# Proteins co-purifying with FLAG-tagged perilipin 5 from human AC16 cardiomyocyte-derived cells, compared with a β-galactosidase control bait [1-345 of 690]

Perilipin 5 (PLIN5) is a lipid droplet coat protein of oxidative tissues. It controls triglyceride breakdown through ATGL and CGI-58 and anchors mitochondria to lipid droplets through its C-terminal end. FLAG-tagged wild-type PLIN5 or FLAG-tagged bacterial β-galactosidase was stably expressed in human AC16 cardiomyocyte-derived cells. Each bait was pulled down with anti-FLAG beads from detergent lysates, and the co-purifying proteins were measured by label-free data-independent mass spectrometry.

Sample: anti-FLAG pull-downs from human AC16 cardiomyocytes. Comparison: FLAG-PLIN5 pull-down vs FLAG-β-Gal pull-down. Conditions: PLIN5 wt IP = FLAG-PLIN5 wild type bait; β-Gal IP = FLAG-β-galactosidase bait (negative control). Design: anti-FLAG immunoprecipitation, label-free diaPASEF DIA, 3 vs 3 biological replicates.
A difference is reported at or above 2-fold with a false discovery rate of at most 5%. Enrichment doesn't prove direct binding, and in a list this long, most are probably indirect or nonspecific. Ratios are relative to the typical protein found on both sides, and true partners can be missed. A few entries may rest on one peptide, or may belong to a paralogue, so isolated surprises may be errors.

Of 2127 proteins compared, 690 were enriched.

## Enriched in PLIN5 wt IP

| Gene name | Protein name | Fold | Same direction in |
| --- | --- | --- | --- |
| CKAP4 | Cytoskeleton-associated protein 4 | 240-fold | 3/3 |
| SURF4 | Surfeit locus protein 4 | 59-fold | 3/3 |
| USP11 | Ubiquitin carboxyl-terminal hydrolase 11 | 52-fold | 3/3 |
| VAPA | Vesicle-associated membrane protein-associated protein A | 34-fold | 3/3 |
| ABHD12 | Lysophosphatidylserine lipase ABHD12 | 33-fold | 3/3 |
| SRPRB | Signal recognition particle receptor subunit beta | 28-fold | 3/3 |
| ATP5MK | ATP synthase F(0) complex subunit k, mitochondrial | 24-fold | 3/3 |
| HACD3 | Very-long-chain (3R)-3-hydroxyacyl-CoA dehydratase 3 | 23-fold | 3/3 |
| HSPA4 | Heat shock 70 kDa protein 4 | 23-fold | 3/3 |
| HSPH1 | Heat shock protein 105 kDa | 21-fold | 3/3 |
| HSPA1A | Heat shock 70 kDa protein 1A | 17-fold | 3/3 |
| SLC2A1 | Solute carrier family 2, facilitated glucose transporter member 1 | 13-fold | 3/3 |
| HSPA8 | Heat shock cognate 71 kDa protein | 13-fold | 3/3 |
| HSPA2 | Heat shock-related 70 kDa protein 2 | 13-fold | 3/3 |
| DPY19L1 | Protein C-mannosyl-transferase DPY19L1 | 11-fold | 3/3 |
| ACSL3 | Fatty acid CoA ligase Acsl3 | 9.8-fold | 3/3 |
| MBOAT7 | Membrane-bound acylglycerophosphatidylinositol O-acyltransferase MBOAT7 | 9.1-fold | 3/3 |
| PSMA4 | Proteasome subunit alpha type-4 | 8.8-fold | 3/3 |
| YIPF5 | Protein YIPF5 | 8.1-fold | 3/3 |
| SLC27A4 | Long-chain fatty acid transport protein 4 | 8-fold | 3/3 |
| SLC25A3 | Solute carrier family 25 member 3 | 7.9-fold | 3/3 |
| ERLIN1 | Erlin-1 | 7.3-fold | 3/3 |
| SLC25A5 | ADP/ATP translocase 2 | 7.3-fold | 3/3 |
| AFAP1 | Actin filament-associated protein 1 | 7.3-fold | 3/3 |
| ATP1A1 | Sodium/potassium-transporting ATPase subunit alpha-1 | 7-fold | 3/3 |
| ATP2A2 | Sarcoplasmic/endoplasmic reticulum calcium ATPase 2 | 6.9-fold | 3/3 |
| KDELR1 | ER lumen protein-retaining receptor 1 | 6.8-fold | 3/3 |
| KRTCAP2 | Dolichyl-diphosphooligosaccharide--protein glycosyltransferase subunit KCP2 | 6.7-fold | 3/3 |
| LGALS1 | Galectin-1 | 6.7-fold | 3/3 |
| PPP6R3 | Serine/threonine-protein phosphatase 6 regulatory subunit 3 | 6.7-fold | 3/3 |
| SAMM50 | Sorting and assembly machinery component 50 homolog | 6.6-fold | 3/3 |
| CEPT1 | Choline/ethanolaminephosphotransferase 1 | 6.6-fold | 3/3 |
| H1-4 | Histone H1.4 | 6.5-fold | 3/3 |
| TMEM165 | Putative divalent cation/proton antiporter TMEM165 | 6.3-fold | 3/3 |
| STOM | Stomatin | 6.2-fold | 3/3 |
| PFN2 | Profilin-2 | 6.2-fold | 3/3 |
| SFXN3 | Sideroflexin-3 | 6-fold | 3/3 |
| VAPB | Vesicle-associated membrane protein-associated protein B/C | 5.9-fold | 3/3 |
| NSL1 | Kinetochore-associated protein NSL1 homolog | 5.9-fold | 3/3 |
| ELOVL1 | Very long chain fatty acid elongase 1 | 5.9-fold | 3/3 |
| FHL2 | Four and a half LIM domains protein 2 | 5.4-fold | 3/3 |
| RPN1 | Dolichyl-diphosphooligosaccharide--protein glycosyltransferase subunit 1 | 5.4-fold | 3/3 |
| HSPBP1 | Hsp70-binding protein 1 | 5.4-fold | 3/3 |
| SLC16A3 | Monocarboxylate transporter 4 | 5.3-fold | 3/3 |
| PRDX4 | Peroxiredoxin-4 | 5.3-fold | 3/3 |
| MTCH1 | Mitochondrial carrier homolog 1 | 5.3-fold | 3/3 |
| STT3A | Dolichyl-diphosphooligosaccharide--protein glycosyltransferase subunit STT3A | 5.3-fold | 3/3 |
| YME1L1 | ATP-dependent zinc metalloprotease YME1L1 | 5.2-fold | 3/3 |
| PHF5A | PHD finger-like domain-containing protein 5A | 5.1-fold | 3/3 |
| ABCD3 | ATP-binding cassette sub-family D member 3 | 5-fold | 3/3 |
| NDUFS7 | NADH dehydrogenase [ubiquinone] iron-sulfur protein 7, mitochondrial | 5-fold | 3/3 |
| CD44 | CD44 antigen | 5-fold | 3/3 |
| MRPL37 | Large ribosomal subunit protein mL37 | 4.9-fold | 3/3 |
| BAG2 | BAG family molecular chaperone regulator 2 | 4.8-fold | 3/3 |
| HSPA9 | Stress-70 protein, mitochondrial | 4.6-fold | 3/3 |
| HLA-A | HLA class I histocompatibility antigen, A alpha chain | 4.6-fold | 3/3 |
| GLO1 | Lactoylglutathione lyase | 4.6-fold | 3/3 |
| RAB3B | Ras-related protein Rab-3B | 4.5-fold | 3/3 |
| NDUFV1 | NADH dehydrogenase [ubiquinone] flavoprotein 1, mitochondrial | 4.5-fold | 3/3 |
| DNAJB4 | DnaJ homolog subfamily B member 4 | 4.4-fold | 3/3 |
| SLC7A5 | Large neutral amino acids transporter small subunit 1 | 4.4-fold | 3/3 |
| ALDH3A2 | Aldehyde dehydrogenase family 3 member A2 | 4.3-fold | 3/3 |
| SEC61A1 | Protein transport protein Sec61 subunit alpha isoform 1 | 4.2-fold | 3/3 |
| SLC25A6 | ADP/ATP translocase 3 | 4.2-fold | 3/3 |
| RPS5 | Small ribosomal subunit protein uS7 | 4.1-fold | 3/3 |
| ACAT1 | Acetyl-CoA acetyltransferase, mitochondrial | 4.1-fold | 3/3 |
| LYZ | Lysozyme C | 4.1-fold | 3/3 |
| NDUFA4 | Cytochrome c oxidase subunit NDUFA4 | 4-fold | 3/3 |
| GPX1 | Glutathione peroxidase 1 | 3.9-fold | 3/3 |
| VDAC3 | Non-selective voltage-gated ion channel VDAC3 | 3.9-fold | 3/3 |
| ATP5PB | ATP synthase peripheral stalk subunit b, mitochondrial | 3.9-fold | 3/3 |
| IMMT | MICOS complex subunit MIC60 | 3.8-fold | 3/3 |
| PDLIM7 | PDZ and LIM domain protein 7 | 3.8-fold | 3/3 |
| RER1 | Protein RER1 | 3.8-fold | 3/3 |
| CBX1 | Chromobox protein homolog 1 | 3.8-fold | 3/3 |
| MTCH2 | Mitochondrial carrier homolog 2 | 3.8-fold | 3/3 |
| DPM1 | Dolichol-phosphate mannosyltransferase subunit 1 | 3.8-fold | 3/3 |
| CNP | 2',3'-cyclic-nucleotide 3'-phosphodiesterase | 3.8-fold | 3/3 |
| SLC3A2 | Amino acid transporter heavy chain SLC3A2 | 3.7-fold | 3/3 |
| ATG13 | Autophagy-related protein 13 | 3.7-fold | 3/3 |
| ATP5F1A | ATP synthase F(1) complex subunit alpha, mitochondrial | 3.7-fold | 3/3 |
| HSP90AA1 | Heat shock protein HSP 90-alpha | 3.7-fold | 3/3 |
| QPCTL | Glutaminyl-peptide cyclotransferase-like protein | 3.6-fold | 3/3 |
| CHCHD3 | MICOS complex subunit MIC19 | 3.6-fold | 3/3 |
| RPL10 | Large ribosomal subunit protein uL16 | 3.6-fold | 3/3 |
| RPS27 | Small ribosomal subunit protein eS27 | 3.5-fold | 3/3 |
| CAVIN1 | Caveolae-associated protein 1 | 3.5-fold | 3/3 |
| HSPB1 | Heat shock protein beta-1 | 3.5-fold | 3/3 |
| SPTLC1 | Serine palmitoyltransferase 1 | 3.4-fold | 3/3 |
| SLC25A13 | Electrogenic aspartate/glutamate antiporter SLC25A13, mitochondrial | 3.4-fold | 3/3 |
| SLC25A12 | Electrogenic aspartate/glutamate antiporter SLC25A12, mitochondrial | 3.4-fold | 3/3 |
| KRT19 | Keratin, type I cytoskeletal 19 | 3.4-fold | 3/3 |
| NDUFS3 | NADH dehydrogenase [ubiquinone] iron-sulfur protein 3, mitochondrial | 3.3-fold | 3/3 |
| SEC61B | Protein transport protein Sec61 subunit beta | 3.3-fold | 3/3 |
| MT-CO2 | Cytochrome c oxidase subunit 2 | 3.3-fold | 3/3 |
| DNAJC11 | DnaJ homolog subfamily C member 11 | 3.3-fold | 3/3 |
| RAB21 | Ras-related protein Rab-21 | 3.3-fold | 3/3 |
| RPS28 | Small ribosomal subunit protein eS28 | 3.3-fold | 3/3 |
| RAN | GTP-binding nuclear protein Ran | 3.2-fold | 3/3 |
| RPL23 | Large ribosomal subunit protein uL14 | 3.2-fold | 3/3 |
| SLC25A10 | Mitochondrial dicarboxylate carrier | 3.2-fold | 3/3 |
| HLA-C | HLA class I histocompatibility antigen, C alpha chain | 3.2-fold | 3/3 |
| UQCRC2 | Cytochrome b-c1 complex subunit 2, mitochondrial | 3.2-fold | 3/3 |
| SLC25A11 | Mitochondrial 2-oxoglutarate/malate carrier protein | 3.2-fold | 3/3 |
| HSPA5 | Endoplasmic reticulum chaperone BiP | 3.2-fold | 3/3 |
| TECR | Very-long-chain enoyl-CoA reductase | 3.1-fold | 3/3 |
| CAD | Multifunctional protein CAD | 3.1-fold | 3/3 |
| MAP2K2 | Dual specificity mitogen-activated protein kinase kinase 2 | 3.1-fold | 3/3 |
| PRDX1 | Peroxiredoxin-1 | 3.1-fold | 3/3 |
| DHCR24 | Delta(24)-sterol reductase | 3.1-fold | 3/3 |
| ARL1 | ADP-ribosylation factor-like protein 1 | 3.1-fold | 3/3 |
| PCID2 | PCI domain-containing protein 2 | 3.1-fold | 3/3 |
| IPO7 | Importin-7 | 3.1-fold | 3/3 |
| RPS20 | Small ribosomal subunit protein uS10 | 3.1-fold | 3/3 |
| SSR3 | Translocon-associated protein subunit gamma | 3.1-fold | 3/3 |
| TUBB6 | Tubulin beta-6 chain | 3.1-fold | 3/3 |
| SLC1A5 | Neutral amino acid transporter B(0) | 3-fold | 3/3 |
| PI4KA | Phosphatidylinositol 4-kinase alpha | 3-fold | 3/3 |
| RPS27L | Ribosomal protein eS27-like | 3-fold | 3/3 |
| TIMM23 | Mitochondrial import inner membrane translocase subunit Tim23 | 3-fold | 3/3 |
| COLGALT1 | Procollagen galactosyltransferase 1 | 2.9-fold | 3/3 |
| TUBB4B | Tubulin beta-4B chain | 2.9-fold | 3/3 |
| SAMHD1 | Deoxynucleoside triphosphate triphosphohydrolase SAMHD1 | 2.9-fold | 3/3 |
| NDUFV2 | NADH dehydrogenase [ubiquinone] flavoprotein 2, mitochondrial | 2.9-fold | 3/3 |
| WDR77 | Methylosome protein WDR77 | 2.9-fold | 3/3 |
| PFKP | ATP-dependent 6-phosphofructokinase, platelet type | 2.9-fold | 3/3 |
| MCM3 | DNA replication licensing factor MCM3 | 2.9-fold | 3/3 |
| GOLT1B | Vesicle transport protein GOT1B | 2.8-fold | 3/3 |
| RRM1 | Ribonucleoside-diphosphate reductase large subunit | 2.8-fold | 3/3 |
| ABCF2 | ATP-binding cassette sub-family F member 2 | 2.8-fold | 3/3 |
| SLC16A1 | Monocarboxylate transporter 1 | 2.8-fold | 3/3 |
| ATP5F1C | ATP synthase F(1) complex subunit gamma, mitochondrial | 2.8-fold | 3/3 |
| ARHGEF10 | Rho guanine nucleotide exchange factor 10 | 2.8-fold | 3/3 |
| RPL11 | Large ribosomal subunit protein uL5 | 2.8-fold | 3/3 |
| ARF6 | ADP-ribosylation factor 6 | 2.8-fold | 3/3 |
| RPL14 | Large ribosomal subunit protein eL14 | 2.8-fold | 3/3 |
| RAB18 | Ras-related protein Rab-18 | 2.8-fold | 3/3 |
| DERL1 | Derlin-1 | 2.7-fold | 3/3 |
| SCAMP3 | Secretory carrier-associated membrane protein 3 | 2.7-fold | 3/3 |
| SLC25A1 | Tricarboxylate transport protein, mitochondrial | 2.7-fold | 3/3 |
| TIMMDC1 | Complex I assembly factor TIMMDC1, mitochondrial | 2.7-fold | 3/3 |
| RAB34 | Ras-related protein Rab-34 | 2.7-fold | 3/3 |
| PRKDC | DNA-dependent protein kinase catalytic subunit | 2.7-fold | 3/3 |
| PRDX2 | Peroxiredoxin-2 | 2.7-fold | 3/3 |
| ACTB | Actin, cytoplasmic 1 | 2.7-fold | 3/3 |
| KANK2 | KN motif and ankyrin repeat domain-containing protein 2 | 2.7-fold | 3/3 |
| ERLIN2 | Erlin-2 | 2.7-fold | 3/3 |
| PSMD14 | 26S proteasome non-ATPase regulatory subunit 14 | 2.6-fold | 3/3 |
| DNAJB6 | DnaJ homolog subfamily B member 6 | 2.6-fold | 3/3 |
| UCK2 | Uridine-cytidine kinase 2 | 2.6-fold | 3/3 |
| VPS35 | Vacuolar protein sorting-associated protein 35 | 2.6-fold | 3/3 |
| ARF4 | ADP-ribosylation factor 4 | 2.6-fold | 3/3 |
| IPO5 | Importin-5 | 2.5-fold | 3/3 |
| ATXN10 | Ataxin-10 | 2.5-fold | 3/3 |
| RPS3 | Small ribosomal subunit protein uS3 | 2.5-fold | 3/3 |
| RACK1 | Small ribosomal subunit protein RACK1 | 2.5-fold | 3/3 |
| EMD | Emerin | 2.5-fold | 3/3 |
| RAB1A | Ras-related protein Rab-1A | 2.5-fold | 3/3 |
| ABRAXAS2 | BRISC complex subunit Abraxas 2 | 2.5-fold | 3/3 |
| RRAS2 | Ras-related protein R-Ras2 | 2.5-fold | 3/3 |
| SLC35E1 | Solute carrier family 35 member E1 | 2.5-fold | 3/3 |
| NDUFS1 | NADH-ubiquinone oxidoreductase 75 kDa subunit, mitochondrial | 2.5-fold | 3/3 |
| SMN1 | Survival motor neuron protein | 2.5-fold | 3/3 |
| GNAS | Guanine nucleotide-binding protein G(s) subunit alpha isoforms XLas | 2.5-fold | 3/3 |
| TUBA1B | Tubulin alpha-1B chain | 2.4-fold | 3/3 |
| CALU | Calumenin | 2.4-fold | 3/3 |
| CETN3 | Centrin-3 | 2.4-fold | 3/3 |
| TRA2B | Transformer-2 protein homolog beta | 2.4-fold | 3/3 |
| MAVS | Mitochondrial antiviral-signaling protein | 2.4-fold | 3/3 |
| LMNB1 | Lamin-B1 | 2.3-fold | 3/3 |
| NIPSNAP1 | Protein NipSnap homolog 1 | 2.3-fold | 3/3 |
| TUBB | Tubulin beta chain | 2.3-fold | 3/3 |

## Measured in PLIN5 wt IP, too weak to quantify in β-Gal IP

| Gene | Protein | Replicates detected |
| --- | --- | --- |
| VDAC2 | Non-selective voltage-gated ion channel VDAC2 | 3/3 |
| GALNT2 | Polypeptide N-acetylgalactosaminyltransferase 2 | 3/3 |
| GPX8 | Probable glutathione peroxidase 8 | 3/3 |
| THEM6 | Protein THEM6 | 3/3 |
| SAPCD2 | Suppressor APC domain-containing protein 2 | 3/3 |
| TCEAL1 | Transcription elongation factor A protein-like 1 | 3/3 |
| TMCO1 | Calcium load-activated calcium channel | 3/3 |
| PRAF2 | PRA1 family protein 2 | 3/3 |
| SLC35B2 | Adenosine 3'-phospho 5'-phosphosulfate transporter 1 | 3/3 |
| CNIH4 | Protein cornichon homolog 4 | 3/3 |
| MUL1 | Mitochondrial ubiquitin ligase activator of NFKB 1 | 3/3 |
| RMDN3 | Regulator of microtubule dynamics protein 3 | 3/3 |
| SRPRA | Signal recognition particle receptor subunit alpha | 3/3 |
| QSOX2 | Sulfhydryl oxidase 2 | 3/3 |
| HM13 | Signal peptide peptidase | 3/3 |
| TMED1 | Transmembrane emp24 domain-containing protein 1 | 3/3 |
| TMEM109 | Voltage-gated monoatomic cation channel TMEM109 | 3/3 |
| BSG | Basigin | 3/3 |
| EI24 | Etoposide-induced protein 2.4 homolog | 3/3 |
| CTSB | Cathepsin B | 3/3 |
| KRAS | GTPase KRas | 3/3 |
| TOMM20 | Mitochondrial import receptor subunit TOM20 homolog | 3/3 |
| SSR1 | Translocon-associated protein subunit alpha | 3/3 |
| NDUFB4 | NADH dehydrogenase [ubiquinone] 1 beta subcomplex subunit 4 | 3/3 |
| FAM234A | Protein FAM234A | 3/3 |
| PEX11B | Peroxisomal membrane protein 11B | 3/3 |
| RHOA | Transforming protein RhoA | 3/3 |
| RAC1 | Ras-related C3 botulinum toxin substrate 1 | 3/3 |
| DERL2 | Derlin-2 | 3/3 |
| LRRC59 | Leucine-rich repeat-containing protein 59 | 3/3 |
| RPL34 | Large ribosomal subunit protein eL34 | 3/3 |
| PTK7 | Inactive tyrosine-protein kinase 7 | 3/3 |
| MLEC | Malectin | 3/3 |
| SLC30A7 | Zinc transporter 7 | 3/3 |
| LMF2 | Lipase maturation factor 2 | 3/3 |
| SCD | Stearoyl-CoA desaturase | 3/3 |
| SPNS1 | Protein spinster homolog 1 | 3/3 |
| MAPK1 | Mitogen-activated protein kinase 1 | 3/3 |
| PIP4P1 | Type 1 phosphatidylinositol 4,5-bisphosphate 4-phosphatase | 3/3 |
| GLCE | D-glucuronyl C5-epimerase | 3/3 |
| FKBP8 | Peptidyl-prolyl cis-trans isomerase FKBP8 | 3/3 |
| LMAN1 | Protein ERGIC-53 | 3/3 |
| TAPBP | Tapasin | 3/3 |
| PNO1 | RNA-binding protein PNO1 | 3/3 |
| ARL8A | ADP-ribosylation factor-like protein 8A | 3/3 |
| SEC63 | Translocation protein SEC63 homolog | 3/3 |
| SDHB | Succinate dehydrogenase [ubiquinone] iron-sulfur subunit, mitochondrial | 3/3 |
| SLC25A22 | Mitochondrial glutamate carrier 1 | 3/3 |
| HSD17B12 | Very-long-chain 3-oxoacyl-CoA reductase | 3/3 |
| THOC3 | THO complex subunit 3 | 3/3 |
| PREB | Guanine nucleotide-exchange factor SEC12 | 3/3 |
| PDLIM1 | PDZ and LIM domain protein 1 | 3/3 |
| TOMM40 | Mitochondrial import receptor subunit TOM40 homolog | 3/3 |
| ERG28 | Ergosterol biosynthetic protein 28 homolog | 3/3 |
| RAB32 | Ras-related protein Rab-32 | 3/3 |
| BAG5 | BAG family molecular chaperone regulator 5 | 3/3 |
| PTGES3 | Prostaglandin E synthase 3 | 3/3 |
| SOAT1 | Sterol O-acyltransferase 1 | 3/3 |
| PGRMC1 | Membrane-associated progesterone receptor component 1 | 3/3 |
| SCO1 | Protein SCO1 homolog, mitochondrial | 3/3 |
| TMEM97 | Sigma intracellular receptor 2 | 3/3 |
| CTDNEP1 | CTD nuclear envelope phosphatase 1 | 3/3 |
| RHEB | GTP-binding protein Rheb | 3/3 |
| STARD3NL | STARD3 N-terminal-like protein | 3/3 |
| LANCL1 | Glutathione S-transferase LANCL1 | 3/3 |
| S100A10 | Protein S100-A10 | 3/3 |
| RAB5C | Ras-related protein Rab-5C | 3/3 |
| AGPAT2 | 1-acyl-sn-glycerol-3-phosphate acyltransferase beta | 3/3 |
| WDTC1 | WD and tetratricopeptide repeats protein 1 | 3/3 |
| TM9SF3 | Transmembrane 9 superfamily member 3 | 3/3 |
| MTHFD2 | Bifunctional methylenetetrahydrofolate dehydrogenase/cyclohydrolase, mitochondrial | 3/3 |
| FAR1 | Fatty acyl-CoA reductase 1 | 3/3 |
| PNPLA2 | Patatin-like phospholipase domain-containing protein 2 | 3/3 |
| ADGRE5 | Adhesion G protein-coupled receptor E5 | 3/3 |
| NDC1 | Nucleoporin NDC1 | 3/3 |
| AGK | Acylglycerol kinase, mitochondrial | 3/3 |
| EBP | 3-beta-hydroxysteroid-Delta(8),Delta(7)-isomerase | 3/3 |
| NDUFA13 | NADH dehydrogenase [ubiquinone] 1 alpha subcomplex subunit 13 | 3/3 |
| EXTL2 | Exostosin-like 2 | 3/3 |
| DGKE | Diacylglycerol kinase epsilon | 3/3 |
| M6PR | Cation-dependent mannose-6-phosphate receptor | 3/3 |
| UBAC2 | Ubiquitin-associated domain-containing protein 2 | 3/3 |
| HS2ST1 | Heparan sulfate 2-O-sulfotransferase 1 | 3/3 |
| EIF5A | Eukaryotic translation initiation factor 5A-1 | 3/3 |
| VPS4B | Vacuolar protein sorting-associated protein 4B | 3/3 |
| RHOT1 | Mitochondrial Rho GTPase 1 | 3/3 |
| SLC30A1 | Proton-coupled zinc antiporter SLC30A1 | 3/3 |
| VKORC1L1 | Vitamin K epoxide reductase complex subunit 1-like protein 1 | 3/3 |
| ENPP1 | Ectonucleotide pyrophosphatase/phosphodiesterase family member 1 | 3/3 |
| GPAA1 | GPI-anchor transamidase component GPAA1 | 3/3 |
| CD63 | CD63 antigen | 3/3 |
| SCFD1 | Sec1 family domain-containing protein 1 | 3/3 |
| SCAMP4 | Secretory carrier-associated membrane protein 4 | 3/3 |
| RFLNB | Refilin-B | 3/3 |
| PPIB | Peptidyl-prolyl cis-trans isomerase B | 3/3 |
| TBL2 | Transducin beta-like protein 2 | 3/3 |
| FBXO3 | F-box only protein 3 | 3/3 |
| CISD1 | CDGSH iron-sulfur domain-containing protein 1 | 3/3 |
| AGPAT3 | 1-acyl-sn-glycerol-3-phosphate acyltransferase gamma | 3/3 |
| HSDL1 | Inactive hydroxysteroid dehydrogenase-like protein 1 | 3/3 |
| IKBIP | Inhibitor of nuclear factor kappa-B kinase-interacting protein | 3/3 |
| STX5 | Syntaxin-5 | 3/3 |
| EMC1 | ER membrane protein complex subunit 1 | 3/3 |
| CDK4 | Cyclin-dependent kinase 4 | 3/3 |
| STEAP3 | Metalloreductase STEAP3 | 3/3 |
| IGF2R | Cation-independent mannose-6-phosphate receptor | 3/3 |
| LPCAT3 | Lysophospholipid acyltransferase 5 | 3/3 |
| AP1G1 | AP-1 complex subunit gamma-1 | 3/3 |
| GLRX | Glutaredoxin-1 | 3/3 |
| ERGIC3 | Endoplasmic reticulum-Golgi intermediate compartment protein 3 | 3/3 |
| BOLA2 | BolA-like protein 2 | 3/3 |
| RAB31 | Ras-related protein Rab-31 | 3/3 |
| ESYT2 | Extended synaptotagmin-2 | 3/3 |
| TIMM29 | Mitochondrial import inner membrane translocase subunit Tim29 | 3/3 |
| GPD2 | Glycerol-3-phosphate dehydrogenase, mitochondrial | 3/3 |
| APH1A | Gamma-secretase subunit APH-1A | 3/3 |
| TRABD | TraB domain-containing protein | 3/3 |
| ATAD1 | Outer mitochondrial transmembrane helix translocase | 3/3 |
| NCEH1 | Neutral cholesterol ester hydrolase 1 | 3/3 |
| GLG1 | Golgi apparatus protein 1 | 3/3 |
| PTPN1 | Tyrosine-protein phosphatase non-receptor type 1 | 3/3 |
| PLOD3 | Multifunctional procollagen lysine hydroxylase and glycosyltransferase LH3 | 3/3 |
| MRPL3 | Large ribosomal subunit protein uL3m | 3/3 |
| IQGAP3 | Ras GTPase-activating-like protein IQGAP3 | 3/3 |
| SACM1L | Phosphatidylinositol-3-phosphatase SAC1 | 3/3 |
| BAX | Apoptosis regulator BAX | 3/3 |
| AFG3L2 | Mitochondrial inner membrane m-AAA protease component AFG3L2 | 3/3 |
| ITGA3 | Integrin alpha-3 | 3/3 |
| RHOT2 | Mitochondrial Rho GTPase 2 | 3/3 |
| ITGB1 | Integrin beta-1 | 3/3 |
| AIP | AH receptor-interacting protein | 3/3 |
| DNAJB1 | DnaJ homolog subfamily B member 1 | 3/3 |
| MCU | Calcium uniporter protein, mitochondrial | 3/3 |
| SEC61G | Protein transport protein Sec61 subunit gamma | 3/3 |
| L3MBTL2 | Lethal(3)malignant brain tumor-like protein 2 | 3/3 |
| GHITM | Growth hormone-inducible transmembrane protein | 3/3 |
| NPTN | Neuroplastin | 3/3 |
| SRSF2 | Serine/arginine-rich splicing factor 2 | 3/3 |
| GALNT1 | Polypeptide N-acetylgalactosaminyltransferase 1 | 3/3 |
| PTDSS1 | Phosphatidylserine synthase 1 | 3/3 |
| HSPA4L | Heat shock 70 kDa protein 4L | 3/3 |
| CDK12 | Cyclin-dependent kinase 12 | 3/3 |
| RDH14 | Retinol dehydrogenase 14 | 3/3 |
| QSOX1 | Sulfhydryl oxidase 1 | 3/3 |
| ALG8 | Dolichyl pyrophosphate Glc1Man9GlcNAc2 alpha-1,3-glucosyltransferase | 3/3 |
| SELENOI | Ethanolaminephosphotransferase 1 | 3/3 |
| DCTN3 | Dynactin subunit 3 | 3/3 |
| ERCC2 | General transcription and DNA repair factor IIH helicase subunit XPD | 3/3 |
| HAX1 | HCLS1-associated protein X-1 | 3/3 |
| RNH1 | Ribonuclease inhibitor | 3/3 |
| SLC25A4 | ADP/ATP translocase 1 | 3/3 |
| ANO10 | Anoctamin-10 | 3/3 |
| SYPL1 | Synaptophysin-like protein 1 | 3/3 |
| SEC62 | Translocation protein SEC62 | 3/3 |
| EIF2S1 | Eukaryotic translation initiation factor 2 subunit 1 | 3/3 |
| LPCAT4 | Lysophospholipid acyltransferase LPCAT4 | 3/3 |
| STUB1 | E3 ubiquitin-protein ligase CHIP | 3/3 |
| DCAF8 | DDB1- and CUL4-associated factor 8 | 3/3 |
| STAT1 | Signal transducer and activator of transcription 1-alpha/beta | 3/3 |
| SLFN11 | Schlafen family member 11 | 3/3 |
| RPL36 | Large ribosomal subunit protein eL36 | 3/3 |
| PPP3CA | Protein phosphatase 3 catalytic subunit alpha | 3/3 |
| MED16 | Mediator of RNA polymerase II transcription subunit 16 | 3/3 |
| SORT1 | Sortilin | 3/3 |
| RAB9A | Ras-related protein Rab-9A | 3/3 |
| CRIP2 | Cysteine-rich protein 2 | 3/3 |
| CSTF1 | Cleavage stimulation factor subunit 1 | 3/3 |
| STT3B | Dolichyl-diphosphooligosaccharide--protein glycosyltransferase subunit STT3B | 3/3 |
| PSMG1 | Proteasome assembly chaperone 1 | 3/3 |
| EXOSC1 | Exosome complex component CSL4 | 3/3 |
| ELP3 | Elongator complex protein 3 | 3/3 |
| TMEM161A | Transmembrane protein 161A | 3/3 |
| DNAJB12 | DnaJ homolog subfamily B member 12 | 3/3 |

Many of the most enriched proteins are ER membrane proteins, including CKAP4, SURF4, VAPA, SRPRB, HACD3 and ACSL3, which fits the origin of lipid droplets at the ER. Mitochondrial proteins such as VDAC2, MCU, MUL1, RMDN3 and the ADP/ATP and phosphate carriers also co-purify. HSP70- and HSP105-family chaperones often bind overexpressed baits, and a pull-down from detergent lysate captures whole complexes and membrane fragments, so not every protein here binds PLIN5 directly.